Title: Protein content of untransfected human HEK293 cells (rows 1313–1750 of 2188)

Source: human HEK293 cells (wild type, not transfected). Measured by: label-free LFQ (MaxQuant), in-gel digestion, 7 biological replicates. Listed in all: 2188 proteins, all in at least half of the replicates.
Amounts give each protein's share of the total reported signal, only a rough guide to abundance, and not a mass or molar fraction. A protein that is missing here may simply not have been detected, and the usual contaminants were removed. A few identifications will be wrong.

rank,gene,abundance (ppm),found in
1313,BAZ1B,61,7/7
1314,RBM28,60,6/7
1315,QNG1,60,7/7
1316,RANBP2,60,5/7
1317,IRGQ,60,7/7
1318,ACBD3,60,7/7
1319,GCLC,60,7/7
1320,DRG2,60,7/7
1321,CTBP1,60,7/7
1322,APEH,59,7/7
1323,PLIN3,59,7/7
1324,UHRF1,59,7/7
1325,DPM1,59,7/7
1326,ZNF326,58,7/7
1327,CLPX,58,7/7
1328,RAB5B,58,7/7
1329,NXN,58,7/7
1330,CCDC47,58,7/7
1331,OGT,58,7/7
1332,AIP,58,7/7
1333,STX12,58,7/7
1334,SEC63,58,7/7
1335,PPME1,58,7/7
1336,HIBADH,58,6/7
1337,SRP9,58,4/7
1338,NAA25,58,6/7
1339,WDR43,57,5/7
1340,EXOSC3,57,7/7
1341,NUP62,57,7/7
1342,NDRG1,57,7/7
1343,PHPT1,57,6/7
1344,MAGED2,57,7/7
1345,PAIP1,57,6/7
1346,PFDN2,57,7/7
1347,SUCLG2,57,7/7
1348,PTPA,56,6/7
1349,FLNC,56,5/7
1350,NIPSNAP3A,56,6/7
1351,MARCKSL1,56,5/7
1352,CUL5,56,7/7
1353,RAVER1,56,6/7
1354,MRPS22,56,7/7
1355,SCO1,56,6/7
1356,CYB5R1,56,7/7
1357,CLTA,55,6/7
1358,MCCC2,55,7/7
1359,ARF5,55,6/7
1360,MRPS34,55,7/7
1361,SEC11A,55,6/7
1362,TMCO1,55,6/7
1363,LAS1L,55,7/7
1364,PACSIN2,54,6/7
1365,OPA1,54,7/7
1366,WDR5,54,6/7
1367,UBTF,54,5/7
1368,ZC3HAV1,54,7/7
1369,FAHD1,54,7/7
1370,EXOSC2,54,7/7
1371,EXOSC4,54,7/7
1372,SYNGR2,53,7/7
1373,ACOT9,53,6/7
1374,DYNC1H1,53,4/7
1375,FTSJ3,53,6/7
1376,PPAT,53,7/7
1377,FAF2,53,7/7
1378,DSP,53,6/7
1379,NUP98,53,7/7
1380,CARHSP1,53,6/7
1381,CYRIB,53,7/7
1382,RPS28,53,4/7
1383,PSMD10,52,7/7
1384,SGPL1,52,7/7
1385,PFKM,52,6/7
1386,MRPL16,52,4/7
1387,PSMF1,52,6/7
1388,PEF1,52,7/7
1389,NAT10,52,6/7
1390,NCAPH,52,7/7
1391,MDC1,52,7/7
1392,SRRM2,52,5/7
1393,MRPL13,51,7/7
1394,CHLSN,51,6/7
1395,MRPL4,51,6/7
1396,KPNA6/KPNA5,51,7/7
1397,STAM,51,6/7
1398,SLC25A10,51,7/7
1399,CPNE1,51,7/7
1400,HSDL2,51,7/7
1401,AK4,51,7/7
1402,CTSZ,51,4/7
1403,CSNK2B,51,5/7
1404,PRRC2A,51,7/7
1405,SDCBP,51,7/7
1406,ARPC5,51,4/7
1407,PTRH2,50,6/7
1408,PDCD10,50,7/7
1409,NUP54,50,7/7
1410,WDR12,50,7/7
1411,DNMT1,50,7/7
1412,OCIAD1,50,7/7
1413,NAPA,50,6/7
1414,SNX9,50,6/7
1415,BYSL,50,6/7
1416,SAMHD1,50,7/7
1417,H1-3,50,4/7
1418,MBNL1,50,7/7
1419,IRF2BP2,49,7/7
1420,ATP2B1,49,7/7
1421,CSK,49,7/7
1422,MRPL38,49,7/7
1423,POLDIP2,49,5/7
1424,RAD21,49,7/7
1425,CHMP1A,49,6/7
1426,LSM12,49,5/7
1427,NDUFV2,49,7/7
1428,NUP153,49,7/7
1429,ARHGAP1,49,7/7
1430,USP10,49,7/7
1431,DYNC1LI1,48,7/7
1432,POLD1,48,7/7
1433,NELFB,48,7/7
1434,TXNDC12,48,6/7
1435,PKN2,48,7/7
1436,DIAPH1,48,7/7
1437,NUP50,48,6/7
1438,PTCD3,48,6/7
1439,PDXP,48,7/7
1440,MANF,48,7/7
1441,PRKAR1A,48,5/7
1442,KLC4,47,7/7
1443,CLPP,47,5/7
1444,KPNA3,47,6/7
1445,RDH11,47,7/7
1446,SUPT6H,47,5/7
1447,MKI67,47,5/7
1448,PDCD11,47,7/7
1449,GAPVD1,47,7/7
1450,LIN7C,47,6/7
1451,PURB,47,6/7
1452,MESD,47,5/7
1453,TPD52L2,47,7/7
1454,CCNB1,47,7/7
1455,EXOSC7,47,7/7
1456,NDUFB4,46,6/7
1457,MRPS7,46,6/7
1458,SACM1L,46,6/7
1459,WDR82,46,6/7
1460,LSM2,46,6/7
1461,PRIM2,46,7/7
1462,FIP1L1,46,6/7
1463,MYO1B,46,7/7
1464,ASPSCR1,46,7/7
1465,CDC73,46,7/7
1466,NAA50,46,6/7
1467,NDUFAF4,46,6/7
1468,STAT3,45,7/7
1469,NRAS,45,5/7
1470,PNO1,45,7/7
1471,MSI2,45,7/7
1472,ZC3H15,45,6/7
1473,HEBP2,45,6/7
1474,MAP1B,45,7/7
1475,DIS3,45,7/7
1476,PRKAG1,45,5/7
1477,HEATR1,45,6/7
1478,TXLNA,45,7/7
1479,HEBP1,45,6/7
1480,NAGK,44,7/7
1481,ECI2,44,7/7
1482,PGP,44,7/7
1483,TWF2,44,6/7
1484,NCSTN,44,7/7
1485,SMARCB1,44,6/7
1486,CTNNBL1,44,7/7
1487,RAB18,44,6/7
1488,NUP43,44,7/7
1489,GLA,43,7/7
1490,RPL32,43,4/7
1491,CIAPIN1,43,5/7
1492,GORASP2,43,7/7
1493,BCKDHA,43,7/7
1494,PRPF3,43,6/7
1495,SEC61B,43,6/7
1496,SUN2,43,7/7
1497,TMEM109,43,5/7
1498,LSM8,43,4/7
1499,NUP210,43,6/7
1500,MTX1,43,6/7
1501,CHMP1B,43,5/7
1502,TPP2,43,6/7
1503,PPP6C,43,6/7
1504,SPR,42,6/7
1505,TMEM97,42,6/7
1506,HINT2,42,5/7
1507,POGLUT3,42,7/7
1508,PRPSAP1,42,7/7
1509,CASP3,42,6/7
1510,HSPA14,42,7/7
1511,MRPL39,42,6/7
1512,RRP1B,42,6/7
1513,BCAT2,42,6/7
1514,CLINT1,42,7/7
1515,CPD,42,7/7
1516,UCHL5,42,7/7
1517,EIF2B4,42,5/7
1518,SGTA,42,6/7
1519,IMPA1,42,6/7
1520,PALS2,41,7/7
1521,NEDD8,41,4/7
1522,CYB5B,41,4/7
1523,HLA-A,41,4/7
1524,QTRT1,41,7/7
1525,CHERP,41,7/7
1526,SCAMP1,41,7/7
1527,SUGP2,41,7/7
1528,DDX47,41,6/7
1529,NOC2L,41,6/7
1530,SEC23IP,41,6/7
1531,PPP1R12A,41,7/7
1532,CDK5,41,7/7
1533,CDK5RAP3,41,7/7
1534,FANCI,41,5/7
1535,RRP12,41,7/7
1536,NUP85,40,6/7
1537,STAG2,40,6/7
1538,CPT2,40,7/7
1539,EPB41,40,7/7
1540,IK,40,6/7
1541,DDX56,40,6/7
1542,MMS19,40,6/7
1543,PUS1,40,6/7
1544,DYNLT1,40,6/7
1545,GNPDA1,40,5/7
1546,NIT2,40,6/7
1547,PCNP,40,5/7
1548,MRPS35,40,7/7
1549,ELP1,40,7/7
1550,DSG2,40,7/7
1551,EMC2,40,6/7
1552,SMARCD2,40,7/7
1553,DHX16,39,7/7
1554,COPG2,39,5/7
1555,MOB1A,39,6/7
1556,YTHDF3,39,7/7
1557,GPKOW,39,6/7
1558,FAH,39,7/7
1559,RAB4A,39,7/7
1560,RRBP1,39,7/7
1561,PDE12,39,7/7
1562,CHID1,39,6/7
1563,PWP1,39,6/7
1564,VAPB,39,6/7
1565,NUP88,39,7/7
1566,KIFC1,39,7/7
1567,PTK7,39,7/7
1568,NPM3,39,4/7
1569,ZMPSTE24,39,6/7
1570,TBL2,39,6/7
1571,SPAG9,39,7/7
1572,CSTF1,39,7/7
1573,RAB21,38,6/7
1574,CAT,38,7/7
1575,ECPAS,38,6/7
1576,DAP3,38,6/7
1577,EIF2B2,38,7/7
1578,MRPL15,38,6/7
1579,ANKFY1,38,7/7
1580,RELA,38,7/7
1581,UBXN7,38,6/7
1582,EXOSC6,38,5/7
1583,NT5DC1,38,7/7
1584,HBS1L,38,5/7
1585,H1-4,38,4/7
1586,ABHD10,38,6/7
1587,ATP5MC1/ATP5MC2/ATP5MC3,38,4/7
1588,HDHD2,37,6/7
1589,ATAD1,37,6/7
1590,PRCP,37,6/7
1591,EIF2B3,37,7/7
1592,TIGAR,37,7/7
1593,EIF5,37,6/7
1594,PAPSS1,37,7/7
1595,NOLC1,37,5/7
1596,MAN2B1,37,7/7
1597,ZNF512,37,4/7
1598,HSPA2,37,7/7
1599,LSM6,37,4/7
1600,NDUFA5,37,4/7
1601,FECH,37,4/7
1602,ARHGEF2,37,6/7
1603,NHERF1,36,6/7
1604,MTDH,36,6/7
1605,ADPRS,36,6/7
1606,LSM14A,36,4/7
1607,GLB1,36,6/7
1608,LRRC40,36,7/7
1609,COPS7B,36,7/7
1610,TRUB1,36,6/7
1611,KRR1,36,7/7
1612,PDS5B,36,7/7
1613,KIF2A,36,7/7
1614,MRPL46,35,7/7
1615,SRRM1,35,6/7
1616,SMAP1,35,6/7
1617,MRPS28,35,6/7
1618,NADK2,35,6/7
1619,SMAP,35,4/7
1620,RBM22,35,7/7
1621,NDUFS8,35,5/7
1622,STUB1,35,6/7
1623,NLE1,35,7/7
1624,PLRG1,35,7/7
1625,NTMT1,35,7/7
1626,SYMPK,35,7/7
1627,NDUFAF2,35,7/7
1628,CTSB,35,5/7
1629,CWF19L1,35,6/7
1630,CSTF2,35,5/7
1631,POLR2C,35,6/7
1632,NIFK,34,6/7
1633,THOC1,34,7/7
1634,POLR2A,34,5/7
1635,GBE1,34,5/7
1636,SERPINB1,34,5/7
1637,NUCB2,34,7/7
1638,HDHD5,34,6/7
1639,CIRBP,34,4/7
1640,ARPC5L,34,4/7
1641,DFFA,34,7/7
1642,UAP1,34,6/7
1643,MRPL14,34,7/7
1644,RPF2,34,4/7
1645,POLR2H,34,5/7
1646,UBE2O,34,6/7
1647,EMC1,33,6/7
1648,EMC7,33,7/7
1649,CHD4,33,6/7
1650,AP2A2,33,7/7
1651,RPP30,33,6/7
1652,NCAPG,33,6/7
1653,KIF11,33,6/7
1654,PRKRA,33,6/7
1655,RRAS2,33,6/7
1656,NT5C2,33,5/7
1657,RPRD1A,33,5/7
1658,HGS,33,6/7
1659,SNX6,33,6/7
1660,SMARCE1,33,6/7
1661,AGFG1,33,6/7
1662,CHAF1B,32,6/7
1663,HMGA1,32,4/7
1664,NUP214,32,5/7
1665,NDUFB9,32,4/7
1666,COPS8,32,4/7
1667,CELF1,32,6/7
1668,TEX10,32,7/7
1669,ARHGEF1,32,6/7
1670,TXNRD2,32,6/7
1671,GSK3A,32,7/7
1672,ARL1,32,4/7
1673,STRN,32,7/7
1674,DHFR,32,4/7
1675,AAAS,32,6/7
1676,OSBPL8,32,6/7
1677,NME3,32,6/7
1678,UBQLN2,32,7/7
1679,SMARCA4,32,6/7
1680,CPSF3,32,5/7
1681,DUSP3,31,6/7
1682,GFM1,31,6/7
1683,TBRG4,31,5/7
1684,HLA-B,31,6/7
1685,ZRANB2,31,4/7
1686,TCEA1,31,5/7
1687,THUMPD1,31,6/7
1688,KYAT3,31,5/7
1689,MYL1/MYL3,31,4/7
1690,BROX,31,5/7
1691,POLD2,31,6/7
1692,FUCA2,31,5/7
1693,MTX2,31,4/7
1694,DYNLRB1/DYNLRB2,31,4/7
1695,PPAN,31,5/7
1696,MAD2L1,31,5/7
1697,PICALM,31,6/7
1698,ILVBL,31,7/7
1699,CUL2,31,5/7
1700,PFDN5,31,4/7
1701,CRTAP,31,5/7
1702,RSU1,31,6/7
1703,RAE1,31,7/7
1704,WRNIP1,31,7/7
1705,BZW2,30,5/7
1706,VPS25,30,6/7
1707,VAMP3,30,6/7
1708,RAB23,30,6/7
1709,GNAQ,30,7/7
1710,CNOT1,30,5/7
1711,SRSF5,30,4/7
1712,EPS15L1,30,6/7
1713,CSTF3,30,5/7
1714,GTF2F2,30,5/7
1715,EMC3,30,6/7
1716,CENPV,30,4/7
1717,RCL1,30,7/7
1718,RBM10,30,7/7
1719,NUBP2,30,6/7
1720,MRPL11,30,5/7
1721,XRCC1,30,4/7
1722,ABCF2,29,6/7
1723,PDHX,29,5/7
1724,HSPA13,29,6/7
1725,GIPC1,29,6/7
1726,FKBP10,29,7/7
1727,DYNC1LI2,29,6/7
1728,NOC4L,29,6/7
1729,MAP1S,29,5/7
1730,IKBIP,29,5/7
1731,SH3GL1,29,4/7
1732,ACOT1,29,4/7
1733,GIGYF2,29,6/7
1734,RRP1,29,4/7
1735,DCTN3,29,5/7
1736,UBXN1,29,4/7
1737,RNASEH2A,29,5/7
1738,NOSIP,29,7/7
1739,YKT6,29,4/7
1740,EHD4,29,7/7
1741,CAMK2D,29,5/7
1742,CDK11B/CDK11A,29,6/7
1743,RFC3,29,6/7
1744,CTPS2,29,6/7
1745,OXSR1,29,6/7
1746,GNAI1,29,5/7
1747,EFHD2,29,5/7
1748,AASS,29,5/7
1749,IST1,29,6/7
1750,CC2D1A,29,7/7